## Mus musculus Solute carrier family 13 member 2 (Slc13a2) [Q9ES88]

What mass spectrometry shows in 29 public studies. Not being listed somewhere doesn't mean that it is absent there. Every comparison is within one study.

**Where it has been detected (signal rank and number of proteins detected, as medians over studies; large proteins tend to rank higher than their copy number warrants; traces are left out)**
- urine	rank 1100 of 2000 (1 study)
- intestinal epithelial cells	rank 2500 of 7300 (1 study)
- colon epithelium (Mus musculus with Citrobacter rodentium)	rank 2400 of 6300 (1 study)
- small intestine	rank 2700 of 6000 (2 studies, 2400 to 3000)
- small intestine epithelium	rank 2500 of 4900 (1 study)
- colon epithelial cells	rank 3200 of 6800 (3 studies, 3100 to 4000)
- kidney	rank 3400 of 6000 (9 studies, middle half 2700 to 3700)
- kidney tubules	rank 3600 of 6100 (2 studies, 3200 to 3900)
- ileum	rank 3800 of 6100 (1 study)
- colon	rank 4600 of 8800 (3 studies, 3200 to 5900)
- liver	rank 4100 of 6600 (2 studies, 1100 to 7100)
- large intestine	rank 4500 of 7300 (1 study)

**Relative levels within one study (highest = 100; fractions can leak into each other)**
- kidney 100, liver 25, brain 21
- small intestine 100, kidney 45, large intestine 39

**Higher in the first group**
- wild-type C. rodentium-attached cells (6 dpi) vs uninfected [EpCAM+ colonic epithelial cells sorted from distal colon of C57BL/6 mice]: 2x (n=3)
- CRM12 C. rodentium-attached cells (6 dpi) vs uninfected [EpCAM+ colonic epithelial cells sorted from distal colon of C57BL/6 mice]: 2.4x (n=3)
- wild-type Citrobacter rodentium infection vs uninfected [intestinal epithelial cells isolated from the colon of mice]: 1.4x (n=2)
- 4 weeks vs 1 week of age [kidney of C57BL/6J mice]: 6.7x (n=10)
- dietary restriction vs ad libitum feeding [small intestinal crypts of young mice]: 1.9x (n=4)

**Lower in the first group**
- sepsis-associated acute kidney injury vs sepsis without kidney injury, both 24 h after LPS [kidney of adult male C57BL/6 mice]: 2.5x (n=6)
- ischemia-reperfusion injury vs sham, both on control diet [kidney of male mice]: 1.5x (n=3)
- liver-specific Uox knockout vs control [kidney of mice with hepatocyte-specific Uox deletion and control mice]: 1.9x (n=6)

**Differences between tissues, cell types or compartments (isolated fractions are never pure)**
- villi vs crypts, both pair-fed [Mus musculus]: quantified only in Villi pair-fed (n=7)
- kidney vs brain [Mus musculus]: 4.7x higher (n=2)